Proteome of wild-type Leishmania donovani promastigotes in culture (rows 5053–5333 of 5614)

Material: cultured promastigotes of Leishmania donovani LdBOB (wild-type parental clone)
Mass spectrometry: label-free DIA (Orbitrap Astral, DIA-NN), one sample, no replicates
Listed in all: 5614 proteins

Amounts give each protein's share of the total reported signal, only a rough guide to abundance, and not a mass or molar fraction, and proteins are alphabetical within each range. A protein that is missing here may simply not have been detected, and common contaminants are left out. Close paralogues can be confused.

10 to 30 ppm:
CGC20_13820, Aurora kinase [A0A3Q8IEH3]
CGC20_14010, DNA-direcetd RNA polymerase II, subunit 9, putative [A0A3S7X159]
CGC20_17330, Calcium uniporter protein [A0A504XRE0]
CGC20_18550, Hypothetical_protein_conserved [A0A3S7WXG0]
CGC20_18650, Bromodomain family protein [A0A3Q8IM77]
CGC20_19245, Hypothetical_protein_conserved [A0A3Q8IGP8]
CGC20_19610, CCDC81 HU domain-containing protein [A0A3Q8IJR1]
CGC20_24800, MIZ/SP-RING zinc finger family protein [A0A504XYD4]
CGC20_26155, Hypothetical_protein_conserved [A0A3Q8IFG6]
CGC20_27085, B9 domain-containing protein 2 [A0A3Q8IBM1]
CGC20_27120, Dual specificity phosphatase, catalytic domain containing protein, putative [A0A3Q8IF49]
CGC20_27510, Hypothetical_protein_conserved [A0A3Q8IPJ6]
CGC20_28205, Hypothetical_protein_conserved [A0A3Q8IJB8]
CGC20_33465, B9 domain-containing protein 1 [A0A3Q8IKL7]
CGC20_35370, Hypothetical_protein_conserved [A0A3S5H510]
CGC20_3540, Cytochrome b5-like Heme/Steroid binding domain containing protein, putative [A0A3S7X4E5]
CGC20_37770, Uncharacterized protein [A0A3S5H706]
CGC20_5330, Hypothetical_protein_conserved [A0A504X0P3]
CGC20_8370, Cilia-and flagella-associated protein 96 [A0A3S5H6B7]
CGC21_0880, Uncharacterized protein [E9BAR3]
CGC21_10695, DnaJ domain containing protein, putative [A0A3S7X515]
CGC21_12785, mitogen-activated protein kinase kinase [E9BTF2]
CGC21_15030, Endonuclease/Exonuclease/phosphatase family protein [E9BUQ7]
CGC21_15055, Glutathione S-transferase, C-terminal domain containing protein, putative [A0A3Q8IPN5]
CGC21_16375, START domain-containing protein [E9BH17]
CGC21_19350, Uncharacterized protein [A0A3Q8IJZ2]
CGC21_20615, Calpain-like cysteine peptidase, putative [A0A3S7X5P5]
CGC21_20905, Uncharacterized protein [E9BP25]
CGC21_21330, Uncharacterized protein [E9BPB8]
CGC21_21935, protein-tyrosine-phosphatase [A0A3S7X1C5]
CGC21_2375, Uncharacterized protein [A0A3Q8IE81]
CGC21_24960, Spermidine synthase [E9BCT4]
CGC21_24980, Uncharacterized protein [A0A3Q8IDN2]
CGC21_25440, Methyltransferase domain family protein [E9BQH4]
CGC21_26605, Hypothetical_protein_conserved [A0A3S7X845]
CGC21_29215, Calpain-like cysteine peptidase, Clan CA, family C2 [A0A3Q8IBP3]
CGC21_29745, BRCA2, oligonucleotide/oligosaccharide-binding, domain 1 family protein [E9BEY3]
CGC21_30720, Uncharacterized protein [A0A3Q8IEB2]
CGC21_32515, Uncharacterized protein [A0A3S7X083]
CGC21_35135, Uncharacterized protein [A0A3S7X362]
CGC21_37525, Glycerolphosphate mutase, putative [A0A3Q8IU44]
CGC21_37860, RNA binding protein, putative [A0A3S5H7U5]
CGC21_38680, Uncharacterized protein [E9BV47]
CGC21_4460, DnaJ domain family protein [E9BBP6]
CGC21_4600, Choline transporter-like protein [A0A3Q8I9V7]
CGC21_5505, Uncharacterized protein [E9BDZ8]
CGC21_5650, Uncharacterized protein [A0A3S7X8L7]
CGC21_5925, SET domain-containing protein [E9BRV1]
CGC21_6330, Uncharacterized protein [A0A3S7X929]
CGC21_8830, Uncharacterized protein [E9BHR1]
LDBPK_030850, Uncharacterized protein [E9B7V5]
LDBPK_040240, RNA pseudouridylate synthase-like protein [E9B7Z0]
LDBPK_040840, Tyrosine phospatase-like protein [E9B849]
LDBPK_041060, Uncharacterized protein [E9B871]
LDBPK_050630, Kinesin, putative [E9B8F3]
LDBPK_051110, RRM domain-containing protein [E9B8K1]
LDBPK_061070, Kinesin, putative [E9B8W7]
LDBPK_070870, 6-phosphofructo-2-kinase-like protein [E9B978]
LDBPK_080100, Dual-specificity protein phosphatase, putative [E9B9N0]
LDBPK_080350, Uncharacterized protein [E9B9E0]
LDBPK_080870, Protein kinase, putative [E9B9I9]
LDBPK_090670, Uncharacterized protein [E9B9V4]
LDBPK_100300, Uncharacterized protein [E9BA78]
LDBPK_100950, IQ calmodulin-binding motif family protein [E9BAE0]
LDBPK_101350, Uncharacterized protein [E9BAH8]
LDBPK_111210, ATP-binding cassette protein subfamily A, member 2, putative [E9BAV9]
LDBPK_120530, Integral membrane bound transporter domain-containing protein [E9BB33]
LDBPK_130930, Subtilisin-like serine peptidase [E9BBG7]
LDBPK_141380, Protein kinase, putative [E9BC20]
LDBPK_150670, Galactose oxidase, central domain family protein [E9BCA8]
LDBPK_150760, Flavoprotein monooxygenase, putative [E9BCB6]
LDBPK_160310, Protein kinase, putative [E9BCN5]
LDBPK_170490, Uncharacterized protein [E9BD70]
LDBPK_171060, PDEase domain-containing protein [E9BDC7]
LDBPK_171250, 5'-3' exonuclease, putative [E9BDE7]
LDBPK_181060, DnaJ domain family protein [E9BDT6]
LDBPK_181410, Chaperone DNAJ protein, putative [E9BDX2]
LDBPK_190900, Uncharacterized protein [E9BE83]
LDBPK_191550, Hypothetical_protein_conserved [A0A3Q8IBG1]
LDBPK_200430, Calcineurin-like phosphoesterase domain-containing protein [E9BEJ0]
LDBPK_201010, Uncharacterized protein [E9BEQ0]
LDBPK_201300, Uncharacterized protein [E9BES9]
LDBPK_240670, Uncharacterized protein [E9BGS9]
LDBPK_241070, Helicase-like protein, putative [E9BGX0]
LDBPK_241720, Hypothetical_protein_conserved [A0A3Q8ICZ4]
LDBPK_242040, Uncharacterized protein [E9BH66]
LDBPK_250560, Uncharacterized protein [E9BHG0]
LDBPK_251080, Uncharacterized protein [E9BHL2]
LDBPK_251280, WD domain, G-beta repeat family protein [E9BHN2]
LDBPK_260920, Pleckstrin homology domain-containing protein [E9BIA4]
LDBPK_261140, Pseudouridine synthase RsuA/RluA-like domain-containing protein [E9BIC6]
LDBPK_262100, Serine/threonine protein phosphatase-like protein [E9BIM1]
LDBPK_262170, Flagellar attachment zone protein 1 conserved domain-containing protein [E9BIM8]
LDBPK_280450, Hypothetical_protein_conserved [A0A3Q8IAV0]
LDBPK_281110, Pentacotripeptide-repeat region of PRORP domain-containing protein [E9BJI1]
LDBPK_281990, Methyltransferase family protein [E9BJS0]
LDBPK_283050, IQ calmodulin-binding motif family protein [E9BK23]
LDBPK_290130, IQ calmodulin-binding motif family protein [E9BKG0]
LDBPK_290540, C2H2-type domain-containing protein [E9BKK0]
LDBPK_291960, Hypothetical_protein_conserved [A0A3S7X2L2]
LDBPK_292260, Protein kinase, putative [E9BL23]
LDBPK_301150, WW domain-containing protein [E9BLK8]
LDBPK_301890, Uncharacterized protein [E9BLT2]
LDBPK_302090, AAA+ ATPase domain-containing protein [E9BLV2]
LDBPK_311510, Leucine Rich repeat family protein [E9BMS5]
LDBPK_321640, Translation initiation factor eIF3 subunit 135, putative [E9BNR7]
LDBPK_322000, Uncharacterized protein [E9BNV2]
LDBPK_323020, Uncharacterized protein [E9BP53]
LDBPK_323630, Uncharacterized protein [E9BPB3]
LDBPK_324080, SPRY domain/HECT-domain (Ubiquitin-transferase) [E9BPF7]
LDBPK_330330, Beta-galactofuranosyltransferase-like protein [A0A3S7X6F1]
LDBPK_332620, DNA repair protein RAD51 homolog 3 [E9BPK0]
LDBPK_332690, Unc104-like kinesin, putative [E9BPK7]
LDBPK_333030, Uncharacterized protein [E9BPP1]
LDBPK_340650, Uncharacterized protein [E9BQL9]
LDBPK_340680, Uncharacterized protein [E9BQM2]
LDBPK_341550, R3H-associated N-terminal domain-containing protein [E9BQV6]
LDBPK_341740, Zeta toxin domain-containing protein [E9BQX3]
LDBPK_341830, Uncharacterized protein [E9BQY2]
LDBPK_343400, PNPLA domain-containing protein [E9BRD8]
LDBPK_343740, Expression site-associated protein 5 (ESAG5), putative [E9BRH2]
LDBPK_343920, GRIP domain-containing protein [E9BRJ0]
LDBPK_351920, Uncharacterized protein [E9BS65]
LDBPK_352810, G domain-containing protein [E9BSF1]
LDBPK_360460, Transcription factor IIa, putative [E9BTA5]
LDBPK_360520, Zinc-finger of a C2HC-type, putative [A0A3S7XAD7]
LDBPK_361760, Uncharacterized protein [E9BTN5]
LDBPK_364280, IQ calmodulin-binding motif family protein [E9BUD6]
LDBPK_364960, Rab-GAP TBC domain-containing protein [E9BUK4]
LDBPK_365720, PSP1 C-terminal domain-containing protein [E9BUS9]
LDBPK_366430, Galactose oxidase, central domain family protein [E9BV00]
LDBPK_366460, Uncharacterized protein [E9BV03]

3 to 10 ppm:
CGC20_0330, OTU-like cysteine protease family protein [A0A3Q8IJ90]
CGC20_0460, Selenoprotein T, putative [A0A3S7X8W8]
CGC20_14440, Protein kinase domain family protein [A0A3Q8IFJ8]
CGC20_15735, Anaphase promoting complex, subunit 10-like protein [A0A3S5H5A1]
CGC20_1745, Hypothetical_protein_conserved [A0A3Q8IH55]
CGC20_18025, Chitobiase/beta-hexosaminidase C-terminal domain containing protein, putative [A0A3Q8IM61]
CGC20_19680, DnaJ domain containing protein, putative [A0A3Q8IRL6]
CGC20_20135, Hypothetical_protein_conserved [A0A504XPT5]
CGC20_21375, Uncharacterized protein [A0A3S7X7Z6]
CGC20_22515, ATP synthase subunit C family protein [A0A3S5H621]
CGC20_22905, Thiopurine S-methyltransferase (TPMT) family protein [A0A3S5H690]
CGC20_26570, Hypothetical_protein_conserved [A0A504XM43]
CGC20_27030, Transcription factor IIIb, putative [A0A3S7WYT5]
CGC20_29010, Hypothetical_protein_conserved [A0A3Q8IK31]
CGC20_29645, Mitochondrial coenzyme A transporter SLC25A42 [A0A3Q8IVR2]
CGC20_39560, Hypothetical_protein_conserved [A0A504Y3W4]
CGC20_8945, Membrane transport family protein [A0A3Q8IEH9]
CGC21_10895, MORN repeat family protein [E9BN49]
CGC21_1125, Exocyst complex component EXOC6/Sec15 N-terminal domain-containing protein [E9BAK4]
CGC21_1150, Protein kinase domain family protein [E9BAJ9]
CGC21_11985, Uncharacterized protein [A0A3S7X461]
CGC21_1320, EF-hand domain-containing protein [A0A3S7WTM7]
CGC21_13375, Uncharacterized protein [E9BTS7]
CGC21_13625, C-4 sterol methyl oxidase, putative [A0A3Q8IKR9]
CGC21_1470, Sulfhydryl oxidase [E9BCE1]
CGC21_14905, Cilia- and flagella-associated protein 58 central coiled coil domain-containing protein [A0A3Q8IGJ9]
CGC21_14910, Uncharacterized protein [A0A3Q8ILJ1]
CGC21_16690, Ubiquitin-conjugating enzyme family protein [A0A3Q8ID23]
CGC21_17125, BAR domain family protein [E9BGD4]
CGC21_17455, FtsX-like permease family protein [E9BG69]
CGC21_1885, Calpain-like cysteine peptidase [E9BC52]
CGC21_20865, Uncharacterized protein [E9BP16]
CGC21_21780, Hypothetical_protein_conserved [A0A3Q8IDN4]
CGC21_2295, EF-hand domain-containing protein [A0A3S7WX62]
CGC21_24600, SMP-LTD domain-containing protein [A0A3S7WU79]
CGC21_25195, Uncharacterized protein [E9BCN8]
CGC21_25745, Uncharacterized protein [A0A3Q8IIA0]
CGC21_26825, Uncharacterized protein [A0A3S7X8A1]
CGC21_27060, Uncharacterized protein [A0A3Q8IIH7]
CGC21_27235, DnaJ domain containing protein, putative [A0A3S7X8J5]
CGC21_29755, Uncharacterized protein [E9BEY1]
CGC21_30035, Uncharacterized protein [E9B7J7]
CGC21_30895, WW domain-containing protein [E9BJ36]
CGC21_31010, Uncharacterized protein [A0A3S7X0J3]
CGC21_32510, RRM domain-containing protein [A0A3S7X077]
CGC21_3485, Zinc-finger of a C2HC-type family protein [E9BDI8]
CGC21_3575, TPR repeat family protein [E9B7K3]
CGC21_36120, Fas-binding factor 1 C-terminal domain-containing protein [E9BM27]
CGC21_3615, Mitogen-activated protein kinase kinase 3, putative [A0A3S7WUE7]
CGC21_37170, Integral membrane protein [E9BPN6]
CGC21_37510, Kinesin-like protein [A0A3S7X6Y8]
CGC21_38310, NifU-like domain family protein [E9BPY5]
CGC21_38390, WD domain, G-beta repeat family protein [A0A3Q8ILY5]
CGC21_38825, Uncharacterized protein [E9BV79]
CGC21_6420, Integral membrane protein [A0A3Q8IM56]
CGC21_7020, Protein-S-isoprenylcysteine O-methyltransferase [A0A3S7X9G8]
CGC21_8285, Hypothetical_protein_conserved [A0A3Q8IF59]
CGC21_8480, Uncharacterized protein [A0A3Q8ICF2]
CGC21_9055, Rieske-like [2Fe-2S] domain family protein [E9BHW9]
CGC21_9190, MORN_repeat/Vacuolar_sorting_protein_9_(VPS9)_dom ain_containing_protein_putative/Pfam:PF02493/Pfam:PF02204 [A0A504X408]
LDBPK_010830, Calcium/potassium channel (CAKC), putative [E9B7E6]
LDBPK_030700, Uncharacterized protein [E9B7T8]
LDBPK_040530, Zinc finger, C3HC4 type (RING finger) containing protein, putative [E9B818]
LDBPK_040990, Uncharacterized protein [E9B864]
LDBPK_050480, Monocarboxylate transporter-like protein [E9B8D8]
LDBPK_060210, FHA domain containing protein, putative [E9B8N2]
LDBPK_060240, Uncharacterized protein [E9B8N5]
LDBPK_060880, Integral membrane protein [E9B8U8]
LDBPK_070050, Uncharacterized protein [E9B901]
LDBPK_070530, Dynein heavy chain linker domain-containing protein [E9B947]
LDBPK_070590, PH domain-containing protein [E9B952]
LDBPK_070980, Uncharacterized protein [E9B989]
LDBPK_080390, Uncharacterized protein [E9B9E4]
LDBPK_090220, NRDE protein, putative [A0A3S5H6B6]
LDBPK_090240, Integral membrane protein [E9B9R0]
LDBPK_090501, Mon2 C-terminal domain-containing protein [E9B9T8]
LDBPK_090940, Phospholipid transporting ATPase-like protein, putative [E9B9Y1]
LDBPK_120450, Hypothetical_protein_conserved [A0A3Q8I979]
LDBPK_120520, Tetratricopeptide repeat family protein [E9BB32]
LDBPK_130310, Uncharacterized protein [E9BBA6]
LDBPK_130800, Leucine Rich repeat, putative [E9BBF4]
LDBPK_131070, Uncharacterized protein [E9BBI1]
LDBPK_140630, Uncharacterized protein [E9BBU8]
LDBPK_141230, Uncharacterized protein [E9BC05]
LDBPK_150410, Pseudouridine synthase RsuA/RluA-like domain-containing protein [E9BC82]
LDBPK_150830, Uncharacterized protein [E9BCC3]
LDBPK_161150, Polyketide cyclase / dehydrase and lipid transport, putative [A0A3S7WU24]
LDBPK_161680, Kinesin, putative [E9BD19]
LDBPK_180840, Uncharacterized protein [E9BDR4]
LDBPK_181150, Hypothetical_protein_conserved [E9BDU5]
LDBPK_191490, Oxidoreductase-like protein [A0A3Q8IK79]
LDBPK_201280, Raptor N-terminal CASPase-like domain-containing protein [E9BES7]
LDBPK_210190, Protein kinase, putative [E9BF04]
LDBPK_211460, Flagellar attachment zone protein 1 conserved domain-containing protein [E9BFD2]
LDBPK_212000, EF-hand domain-containing protein [E9BFI6]
LDBPK_220640, EngB-type G domain-containing protein [E9BFT3]
LDBPK_220660, 5'a2rel-related protein [E9BFT5]
LDBPK_221420, Uncharacterized protein [E9BG07]
LDBPK_221530, Phosphoinositide phospholipase C [E9BG18]
LDBPK_230440, Uncharacterized protein [E9BG64]
LDBPK_231090, Uncharacterized protein [E9BGC7]
LDBPK_231250, Uncharacterized protein [E9BGD9]
LDBPK_241260, Zinc finger PHD-type domain-containing protein [E9BGY9]
LDBPK_241470, Kinesin, putative [E9BH10]
LDBPK_241530, Death domain-containing protein [E9BH16]
LDBPK_252050, Kinesin, putative [E9BHV9]
LDBPK_260350, Uncharacterized protein [E9BI48]
LDBPK_261930, KATNIP domain-containing protein [E9BIK4]
LDBPK_271910, Rab-GTPase-TBC domain containing protein, putative [E9BJC1]
LDBPK_280790, Hypothetical_protein_conserved [E9BKB7]
LDBPK_281080, Serine incorporator (Serinc), putative [A0A3Q8II09]
LDBPK_281090, REH2 DRSM domain-containing protein [E9BKE7]
LDBPK_281410, Zinc finger, C3HC4 type (RING finger) containing protein, putative [A0A3S7X1G5]
LDBPK_281570, WD domain, G-beta repeat family protein [E9BJM8]
LDBPK_281890, GTPase activating protein for Arf, putative [E9BJR0]
LDBPK_292780, non-specific serine/threonine protein kinase [A0A3S5H7M0]
LDBPK_301080, Uncharacterized protein [E9BLK1]
LDBPK_301090, DNAj-like protein [E9BLK2]
LDBPK_301940, 21S rRNA pseudouridine(2819) synthase [E9BLT7]
LDBPK_302180, RBR-type E3 ubiquitin transferase [E9BLW1]
LDBPK_302720, GRAM domain containing protein, putative [E9BM15]
LDBPK_302760, Translation machinery associated TMA7, putative [A0A3Q8IJM0]
LDBPK_303340, Uncharacterized protein [E9BM77]
LDBPK_303800, Ribosomal P protein AGP2beta-1, putative [E9BMC3]
LDBPK_311950, RING-CH-type domain-containing protein [E9BMW8]
LDBPK_320160, Uncharacterized protein [E9BNC1]
LDBPK_321100, Uncharacterized protein [E9BNL3]
LDBPK_321300, PTHB1 N-terminus family protein [E9BNN3]
LDBPK_322980, Prefoldin subunit family protein [E9BP49]
LDBPK_323250, Uncharacterized protein [E9BP75]
LDBPK_323740, Uncharacterized protein [E9BPC4]
LDBPK_330240, Palmitoyltransferase [E9BPV3]
LDBPK_331140, YEATS family, putative [E9BQ43]
LDBPK_331270, Pentatricopeptide repeat domain family protein [E9BQ58]
LDBPK_332800, CCHC-type domain-containing protein [E9BPL8]
LDBPK_340550, Ch34 protein [E9BQK9]
LDBPK_341430, Uncharacterized protein [E9BQU4]
LDBPK_343310, Non-specific serine/threonine protein kinase [E9BRC9]
LDBPK_350040, Phosphoinositide phospholipase C [E9BRN6]
LDBPK_351370, Hypothetical_protein_conserved [A0A3Q8IV47]
LDBPK_352970, Translin-associated factor X-interacting protein 1 N-terminal domain-containing protein [E9BSG7]
LDBPK_353510, Plant heme peroxidase family profile domain-containing protein [E9BSM2]
LDBPK_360550, Uncharacterized protein [E9BTB4]
LDBPK_362320, Uncharacterized protein [E9BTU1]
LDBPK_362760, Protein kinase, putative [E9BTY5]
LDBPK_364160, IQ calmodulin-binding motif family protein [E9BUC4]
LDBPK_364710, Mitochondrial N(5)-glutamine methyltransferase MTQ1, putative [A0A3S7XBK9]
LDBPK_366060, Uncharacterized protein [E9BUW3]
LDBPK_367190, Calphotin-like protein [A0A3Q8IGY1]